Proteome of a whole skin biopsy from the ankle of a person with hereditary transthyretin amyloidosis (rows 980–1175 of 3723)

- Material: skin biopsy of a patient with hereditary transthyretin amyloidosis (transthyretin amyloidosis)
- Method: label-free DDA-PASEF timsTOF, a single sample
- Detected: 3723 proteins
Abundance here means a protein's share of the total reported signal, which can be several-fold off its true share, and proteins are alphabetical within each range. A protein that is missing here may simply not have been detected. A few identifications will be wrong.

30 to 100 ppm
{"Gene": "ACE", "Accession": "P12821", "Protein": "Angiotensin-converting enzyme"}
{"Gene": "AGL", "Accession": "P35573", "Protein": "Glycogen debranching enzyme"}
{"Gene": "AGRN", "Accession": "O00468", "Protein": "Agrin"}
{"Gene": "AKR1B1", "Accession": "P15121", "Protein": "Aldo-keto reductase family 1 member B1"}
{"Gene": "AKR7A2", "Accession": "O43488", "Protein": "Aflatoxin B1 aldehyde reductase member 2"}
{"Gene": "ALDH6A1", "Accession": "Q02252", "Protein": "Methylmalonate-semialdehyde/malonate-semialdehyde dehydrogenase [acylating], mitochondrial"}
{"Gene": "ALOX12B", "Accession": "O75342", "Protein": "Arachidonate 12-lipoxygenase, 12R-type"}
{"Gene": "ANKFY1", "Accession": "Q9P2R3", "Protein": "Rabankyrin-5"}
{"Gene": "AP2M1", "Accession": "Q96CW1", "Protein": "AP-2 complex subunit mu"}
{"Gene": "APPL1", "Accession": "Q9UKG1", "Protein": "DCC-interacting protein 13-alpha"}
{"Gene": "AQP1", "Accession": "P29972", "Protein": "Aquaporin-1"}
{"Gene": "ATP5F1C", "Accession": "P36542", "Protein": "ATP synthase F(1) complex subunit gamma, mitochondrial"}
{"Gene": "ATP5PB", "Accession": "P24539", "Protein": "ATP synthase peripheral stalk subunit b, mitochondrial"}
{"Gene": "BCAT2", "Accession": "O15382", "Protein": "Branched-chain-amino-acid aminotransferase, mitochondrial"}
{"Gene": "BTF3", "Accession": "P20290", "Protein": "Transcription factor BTF3"}
{"Gene": "C1S", "Accession": "P09871", "Protein": "Complement C1s subcomponent"}
{"Gene": "CAD", "Accession": "P27708", "Protein": "Multifunctional protein CAD"}
{"Gene": "CAVIN2", "Accession": "O95810", "Protein": "Caveolae-associated protein 2"}
{"Gene": "CBR3", "Accession": "O75828", "Protein": "Carbonyl reductase [NADPH] 3"}
{"Gene": "CD163", "Accession": "Q86VB7", "Protein": "Scavenger receptor cysteine-rich type 1 protein M130"}
{"Gene": "CD34", "Accession": "P28906", "Protein": "Hematopoietic progenitor cell antigen CD34"}
{"Gene": "CD59", "Accession": "P13987", "Protein": "CD59 glycoprotein"}
{"Gene": "CD99", "Accession": "P14209", "Protein": "CD99 antigen"}
{"Gene": "CILP", "Accession": "O75339", "Protein": "Cartilage intermediate layer protein 1"}
{"Gene": "CMPK1", "Accession": "P30085", "Protein": "UMP-CMP kinase"}
{"Gene": "CNBP", "Accession": "P62633", "Protein": "CCHC-type zinc finger nucleic acid binding protein"}
{"Gene": "CNP", "Accession": "P09543", "Protein": "2',3'-cyclic-nucleotide 3'-phosphodiesterase"}
{"Gene": "COPE", "Accession": "O14579", "Protein": "Coatomer subunit epsilon"}
{"Gene": "CORO1A", "Accession": "P31146", "Protein": "Coronin-1A"}
{"Gene": "COX7A2", "Accession": "P14406", "Protein": "Cytochrome c oxidase subunit 7A2, mitochondrial"}
{"Gene": "CRABP2", "Accession": "P29373", "Protein": "Cellular retinoic acid-binding protein 2"}
{"Gene": "CRKL", "Accession": "P46109", "Protein": "Crk-like protein"}
{"Gene": "CSPG4", "Accession": "Q6UVK1", "Protein": "Chondroitin sulfate proteoglycan 4"}
{"Gene": "CTSH", "Accession": "P09668", "Protein": "Pro-cathepsin H"}
{"Gene": "CYRIB", "Accession": "Q9NUQ9", "Protein": "CYFIP-related Rac1 interactor B"}
{"Gene": "DDX6", "Accession": "P26196", "Protein": "Probable ATP-dependent RNA helicase DDX6"}
{"Gene": "DHRS1", "Accession": "Q96LJ7", "Protein": "Dehydrogenase/reductase SDR family member 1"}
{"Gene": "DNAJA2", "Accession": "O60884", "Protein": "DnaJ homolog subfamily A member 2"}
{"Gene": "DYNC1I2", "Accession": "Q13409", "Protein": "Cytoplasmic dynein 1 intermediate chain 2"}
{"Gene": "DYNLL1", "Accession": "P63167", "Protein": "Dynein light chain 1, cytoplasmic"}
{"Gene": "ECH1", "Accession": "Q13011", "Protein": "Delta(3,5)-Delta(2,4)-dienoyl-CoA isomerase, mitochondrial"}
{"Gene": "EHD1", "Accession": "Q9H4M9", "Protein": "EH domain-containing protein 1"}
{"Gene": "EIF1", "Accession": "P41567", "Protein": "Eukaryotic translation initiation factor 1"}
{"Gene": "EIF2S3", "Accession": "P41091", "Protein": "Eukaryotic translation initiation factor 2 subunit 3"}
{"Gene": "EIF3E", "Accession": "P60228", "Protein": "Eukaryotic translation initiation factor 3 subunit E"}
{"Gene": "EIF3F", "Accession": "O00303", "Protein": "Eukaryotic translation initiation factor 3 subunit F"}
{"Gene": "EIF3G", "Accession": "O75821", "Protein": "Eukaryotic translation initiation factor 3 subunit G"}
{"Gene": "EIF6", "Accession": "P56537", "Protein": "Eukaryotic translation initiation factor 6"}
{"Gene": "ELN", "Accession": "P15502", "Protein": "Elastin"}
{"Gene": "EML2", "Accession": "O95834", "Protein": "Echinoderm microtubule-associated protein-like 2"}
{"Gene": "ENAH", "Accession": "Q8N8S7", "Protein": "Protein enabled homolog"}
{"Gene": "EPS15", "Accession": "P42566", "Protein": "Epidermal growth factor receptor substrate 15"}
{"Gene": "ESYT2", "Accession": "A0FGR8", "Protein": "Extended synaptotagmin-2"}
{"Gene": "FAH", "Accession": "P16930", "Protein": "Fumarylacetoacetase"}
{"Gene": "FAM180B", "Accession": "Q6P0A1", "Protein": "Protein FAM180B"}
{"Gene": "FARSB", "Accession": "Q9NSD9", "Protein": "Phenylalanine--tRNA ligase beta subunit"}
{"Gene": "FKBP1A", "Accession": "P62942", "Protein": "Peptidyl-prolyl cis-trans isomerase FKBP1A"}
{"Gene": "FKBP9", "Accession": "O95302", "Protein": "Peptidyl-prolyl cis-trans isomerase FKBP9"}
{"Gene": "FLII", "Accession": "Q13045", "Protein": "Protein flightless-1 homolog"}
{"Gene": "G3BP1", "Accession": "Q13283", "Protein": "Ras GTPase-activating protein-binding protein 1"}
{"Gene": "G6PD", "Accession": "P11413", "Protein": "Glucose-6-phosphate 1-dehydrogenase"}
{"Gene": "GAA", "Accession": "P10253", "Protein": "Lysosomal alpha-glucosidase"}
{"Gene": "GART", "Accession": "P22102", "Protein": "Trifunctional purine biosynthetic protein adenosine-3"}
{"Gene": "GATM", "Accession": "P50440", "Protein": "Glycine amidinotransferase, mitochondrial"}
{"Gene": "GBA1", "Accession": "P04062", "Protein": "Lysosomal acid glucosylceramidase"}
{"Gene": "GFUS", "Accession": "Q13630", "Protein": "GDP-L-fucose synthase"}
{"Gene": "GGCT", "Accession": "O75223", "Protein": "Gamma-glutamylcyclotransferase"}
{"Gene": "GGH", "Accession": "Q92820", "Protein": "Gamma-glutamyl hydrolase"}
{"Gene": "GLTP", "Accession": "Q9NZD2", "Protein": "Glycolipid transfer protein"}
{"Gene": "GM2A", "Accession": "P17900", "Protein": "Ganglioside GM2 activator"}
{"Gene": "GNAI1", "Accession": "P63096", "Protein": "Guanine nucleotide-binding protein G(i) subunit alpha-1"}
{"Gene": "GRN", "Accession": "P28799", "Protein": "Progranulin"}
{"Gene": "GSS", "Accession": "P48637", "Protein": "Glutathione synthetase"}
{"Gene": "GSTM2", "Accession": "P28161", "Protein": "Glutathione S-transferase Mu 2"}
{"Gene": "H6PD", "Accession": "O95479", "Protein": "GDH/6PGL endoplasmic bifunctional protein"}
{"Gene": "HIBADH", "Accession": "P31937", "Protein": "3-hydroxyisobutyrate dehydrogenase, mitochondrial"}
{"Gene": "HNRNPAB", "Accession": "Q99729", "Protein": "Heterogeneous nuclear ribonucleoprotein A/B"}
{"Gene": "HNRNPH3", "Accession": "P31942", "Protein": "Heterogeneous nuclear ribonucleoprotein H3"}
{"Gene": "HOPX", "Accession": "Q9BPY8", "Protein": "Homeodomain-only protein"}
{"Gene": "HSDL2", "Accession": "Q6YN16", "Protein": "Hydroxysteroid dehydrogenase-like protein 2"}
{"Gene": "HYOU1", "Accession": "Q9Y4L1", "Protein": "Hypoxia up-regulated protein 1"}
{"Gene": "IFI16", "Accession": "Q16666", "Protein": "Gamma-interferon-inducible protein 16"}
{"Gene": "IGKV2-28", "Accession": "A0A075B6P5", "Protein": "Immunoglobulin kappa variable 2-28"}
{"Gene": "ITIH3", "Accession": "Q06033", "Protein": "Inter-alpha-trypsin inhibitor heavy chain H3"}
{"Gene": "ITPR3", "Accession": "Q14573", "Protein": "Inositol 1,4,5-trisphosphate-gated calcium channel ITPR3"}
{"Gene": "KLK14", "Accession": "Q9P0G3", "Protein": "Kallikrein-14"}
{"Gene": "KLKB1", "Accession": "P03952", "Protein": "Plasma kallikrein"}
{"Gene": "KPNA4", "Accession": "O00629", "Protein": "Importin subunit alpha-3"}
{"Gene": "KRT13", "Accession": "K7EMD9", "Protein": "Keratin, type I cytoskeletal 13"}
{"Gene": "LIMA1", "Accession": "Q9UHB6", "Protein": "LIM domain and actin-binding protein 1"}
{"Gene": "LRBA", "Accession": "P50851", "Protein": "Lipopolysaccharide-responsive and beige-like anchor protein"}
{"Gene": "MAOA", "Accession": "P21397", "Protein": "Amine oxidase [flavin-containing] A"}
{"Gene": "MAPRE1", "Accession": "Q15691", "Protein": "Microtubule-associated protein RP/EB family member 1"}
{"Gene": "MAPRE2", "Accession": "Q15555", "Protein": "Microtubule-associated protein RP/EB family member 2"}
{"Gene": "MARS1", "Accession": "P56192", "Protein": "Methionine--tRNA ligase, cytoplasmic"}
{"Gene": "MATN2", "Accession": "O00339", "Protein": "Matrilin-2"}
{"Gene": "MDK", "Accession": "P21741", "Protein": "Midkine"}
{"Gene": "MECP2", "Accession": "P51608", "Protein": "Methyl-CpG-binding protein 2"}
{"Gene": "METAP2", "Accession": "P50579", "Protein": "Methionine aminopeptidase 2"}
{"Gene": "MGLL", "Accession": "Q99685", "Protein": "Monoglyceride lipase"}
{"Gene": "MRC1", "Accession": "P22897", "Protein": "Macrophage mannose receptor 1"}
{"Gene": "MTPN", "Accession": "P58546", "Protein": "Myotrophin"}
{"Gene": "MYO18A", "Accession": "Q92614", "Protein": "Unconventional myosin-XVIIIa"}
{"Gene": "NAP1L4", "Accession": "Q99733", "Protein": "Nucleosome assembly protein 1-like 4"}
{"Gene": "NDUFS2", "Accession": "O75306", "Protein": "NADH dehydrogenase [ubiquinone] iron-sulfur protein 2, mitochondrial"}
{"Gene": "NDUFV1", "Accession": "P49821", "Protein": "NADH dehydrogenase [ubiquinone] flavoprotein 1, mitochondrial"}
{"Gene": "NES", "Accession": "P48681", "Protein": "Nestin"}
{"Gene": "NIT2", "Accession": "Q9NQR4", "Protein": "Omega-amidase NIT2"}
{"Gene": "NOMO2", "Accession": "Q5JPE7", "Protein": "BOS complex subunit NOMO2"}
{"Gene": "NOP58", "Accession": "Q9Y2X3", "Protein": "Nucleolar protein 58"}
{"Gene": "NPC2", "Accession": "P61916", "Protein": "NPC intracellular cholesterol transporter 2"}
{"Gene": "NSF", "Accession": "P46459", "Protein": "Vesicle-fusing ATPase"}
{"Gene": "NTN1", "Accession": "O95631", "Protein": "Netrin-1"}
{"Gene": "NUCB1", "Accession": "Q02818", "Protein": "Nucleobindin-1"}
{"Gene": "OLA1", "Accession": "Q9NTK5", "Protein": "Obg-like ATPase 1"}
{"Gene": "OXSR1", "Accession": "O95747", "Protein": "Serine/threonine-protein kinase OSR1"}
{"Gene": "PAFAH1B1", "Accession": "P43034", "Protein": "Platelet-activating factor acetylhydrolase IB subunit beta"}
{"Gene": "PARP1", "Accession": "P09874", "Protein": "Poly [ADP-ribose] polymerase 1"}
{"Gene": "PDLIM5", "Accession": "Q96HC4", "Protein": "PDZ and LIM domain protein 5"}
{"Gene": "PDXK", "Accession": "O00764", "Protein": "Pyridoxal kinase"}
{"Gene": "PEA15", "Accession": "Q15121", "Protein": "Astrocytic phosphoprotein PEA-15"}
{"Gene": "PERP", "Accession": "Q96FX8", "Protein": "p53 apoptosis effector related to PMP-22"}
{"Gene": "PGRMC1", "Accession": "O00264", "Protein": "Membrane-associated progesterone receptor component 1"}
{"Gene": "PITRM1", "Accession": "Q5JRX3", "Protein": "Presequence protease, mitochondrial"}
{"Gene": "PKN2", "Accession": "Q16513", "Protein": "Serine/threonine-protein kinase N2"}
{"Gene": "PLXNB2", "Accession": "O15031", "Protein": "Plexin-B2"}
{"Gene": "PON1", "Accession": "P27169", "Protein": "Serum paraoxonase/arylesterase 1"}
{"Gene": "PPP1R7", "Accession": "Q15435", "Protein": "Protein phosphatase 1 regulatory subunit 7"}
{"Gene": "PPP3CA", "Accession": "Q08209", "Protein": "Protein phosphatase 3 catalytic subunit alpha"}
{"Gene": "PRKAR2A", "Accession": "P13861", "Protein": "cAMP-dependent protein kinase type II-alpha regulatory subunit"}
{"Gene": "PRMT1", "Accession": "Q99873", "Protein": "Protein arginine N-methyltransferase 1"}
{"Gene": "PRPF19", "Accession": "Q9UMS4", "Protein": "Pre-mRNA-processing factor 19"}
{"Gene": "PRPF8", "Accession": "Q6P2Q9", "Protein": "Pre-mRNA-processing-splicing factor 8"}
{"Gene": "PSAT1", "Accession": "Q9Y617", "Protein": "Phosphoserine aminotransferase"}
{"Gene": "PSMA1", "Accession": "P25786", "Protein": "Proteasome subunit alpha type-1"}
{"Gene": "PSMB2", "Accession": "P49721", "Protein": "Proteasome subunit beta type-2"}
{"Gene": "PSMB5", "Accession": "P28074", "Protein": "Proteasome subunit beta type-5"}
{"Gene": "PSMD12", "Accession": "O00232", "Protein": "26S proteasome non-ATPase regulatory subunit 12"}
{"Gene": "PSMD4", "Accession": "P55036", "Protein": "26S proteasome non-ATPase regulatory subunit 4"}
{"Gene": "PSMD6", "Accession": "Q15008", "Protein": "26S proteasome non-ATPase regulatory subunit 6"}
{"Gene": "PTGES3", "Accession": "Q15185", "Protein": "Prostaglandin E synthase 3"}
{"Gene": "PYGL", "Accession": "P06737", "Protein": "Glycogen phosphorylase, liver form"}
{"Gene": "RAB10", "Accession": "P61026", "Protein": "Ras-related protein Rab-10"}
{"Gene": "RANBP2", "Accession": "P49792", "Protein": "E3 SUMO-protein ligase RanBP2"}
{"Gene": "RANGAP1", "Accession": "P46060", "Protein": "Ran GTPase-activating protein 1"}
{"Gene": "RBBP9", "Accession": "O75884", "Protein": "Serine hydrolase RBBP9"}
{"Gene": "RECQL", "Accession": "P46063", "Protein": "ATP-dependent DNA helicase Q1"}
{"Gene": "RHOB", "Accession": "P62745", "Protein": "Rho-related GTP-binding protein RhoB"}
{"Gene": "RHOG", "Accession": "P84095", "Protein": "Rho-related GTP-binding protein RhoG"}
{"Gene": "RPA1", "Accession": "P27694", "Protein": "Replication protein A 70 kDa DNA-binding subunit"}
{"Gene": "RPL13A", "Accession": "P40429", "Protein": "Large ribosomal subunit protein uL13"}
{"Gene": "RPL14", "Accession": "P50914", "Protein": "Large ribosomal subunit protein eL14"}
{"Gene": "RPL27", "Accession": "P61353", "Protein": "Large ribosomal subunit protein eL27"}
{"Gene": "RPL31", "Accession": "P62899", "Protein": "Large ribosomal subunit protein eL31"}
{"Gene": "RPS23", "Accession": "P62266", "Protein": "Small ribosomal subunit protein uS12"}
{"Gene": "RRAS", "Accession": "P10301", "Protein": "Ras-related protein R-Ras"}
{"Gene": "SCARB2", "Accession": "Q14108", "Protein": "Lysosome membrane protein 2"}
{"Gene": "SERPINA4", "Accession": "P29622", "Protein": "Kallistatin"}
{"Gene": "SERPINB3", "Accession": "P29508", "Protein": "Serpin B3"}
{"Gene": "SERPINB7", "Accession": "O75635", "Protein": "Serpin B7"}
{"Gene": "SERPIND1", "Accession": "P05546", "Protein": "Heparin cofactor 2"}
{"Gene": "SH3KBP1", "Accession": "Q96B97", "Protein": "SH3 domain-containing kinase-binding protein 1"}
{"Gene": "SHMT1", "Accession": "P34896", "Protein": "Serine hydroxymethyltransferase, cytosolic"}
{"Gene": "SLC25A1", "Accession": "P53007", "Protein": "Tricarboxylate transport protein, mitochondrial"}
{"Gene": "SLC25A4", "Accession": "P12235", "Protein": "ADP/ATP translocase 1"}
{"Gene": "SMC3", "Accession": "Q9UQE7", "Protein": "Structural maintenance of chromosomes protein 3"}
{"Gene": "SNRPD2", "Accession": "P62316", "Protein": "Small nuclear ribonucleoprotein Sm D2"}
{"Gene": "SNU13", "Accession": "A0A3B3IUA2", "Protein": "Ribonucloprotein"}
{"Gene": "SNX27", "Accession": "A0A2R8Y8A7", "Protein": "Sorting nexin-27"}
{"Gene": "SNX5", "Accession": "Q9Y5X3", "Protein": "Sorting nexin-5"}
{"Gene": "SNX9", "Accession": "Q9Y5X1", "Protein": "Sorting nexin-9"}
{"Gene": "SQOR", "Accession": "Q9Y6N5", "Protein": "Sulfide:quinone oxidoreductase, mitochondrial"}
{"Gene": "SRI", "Accession": "P30626", "Protein": "Sorcin"}
{"Gene": "SSBP1", "Accession": "Q04837", "Protein": "Single-stranded DNA-binding protein, mitochondrial"}
{"Gene": "STAT1", "Accession": "P42224", "Protein": "Signal transducer and activator of transcription 1-alpha/beta"}
{"Gene": "STAT3", "Accession": "P40763", "Protein": "Signal transducer and activator of transcription 3"}
{"Gene": "STK24", "Accession": "Q9Y6E0", "Protein": "Serine/threonine-protein kinase 24"}
{"Gene": "STOML2", "Accession": "Q9UJZ1", "Protein": "Stomatin-like protein 2, mitochondrial"}
{"Gene": "SYNM", "Accession": "O15061", "Protein": "Synemin"}
{"Gene": "SYNPO2", "Accession": "Q9UMS6", "Protein": "Synaptopodin-2"}
{"Gene": "TACSTD2", "Accession": "P09758", "Protein": "Tumor-associated calcium signal transducer 2"}
{"Gene": "TARS1", "Accession": "P26639", "Protein": "Threonine--tRNA ligase 1, cytoplasmic"}
{"Gene": "TECR", "Accession": "Q9NZ01", "Protein": "Very-long-chain enoyl-CoA reductase"}
{"Gene": "TMED10", "Accession": "P49755", "Protein": "Transmembrane emp24 domain-containing protein 10"}
{"Gene": "TMEM109", "Accession": "Q9BVC6", "Protein": "Voltage-gated monoatomic cation channel TMEM109"}
{"Gene": "TMT1A", "Accession": "Q9H8H3", "Protein": "Thiol S-methyltransferase TMT1A"}
{"Gene": "TNPO1", "Accession": "Q92973", "Protein": "Transportin-1"}
{"Gene": "TOP1", "Accession": "P11387", "Protein": "DNA topoisomerase 1"}
{"Gene": "UBA2", "Accession": "Q9UBT2", "Protein": "SUMO-activating enzyme subunit 2"}
{"Gene": "UBA3", "Accession": "Q8TBC4", "Protein": "NEDD8-activating enzyme E1 catalytic subunit"}
{"Gene": "UBE2D3", "Accession": "P61077", "Protein": "Ubiquitin-conjugating enzyme E2 D3"}
{"Gene": "UFD1", "Accession": "Q92890", "Protein": "Ubiquitin recognition factor in ER-associated degradation protein 1"}
{"Gene": "UGGT1", "Accession": "Q9NYU2", "Protein": "UDP-glucose:glycoprotein glucosyltransferase 1"}
{"Gene": "UPF1", "Accession": "Q92900", "Protein": "Regulator of nonsense transcripts 1"}
{"Gene": "USP7", "Accession": "Q93009", "Protein": "Ubiquitin carboxyl-terminal hydrolase 7"}
{"Gene": "XPO1", "Accession": "O14980", "Protein": "Exportin-1"}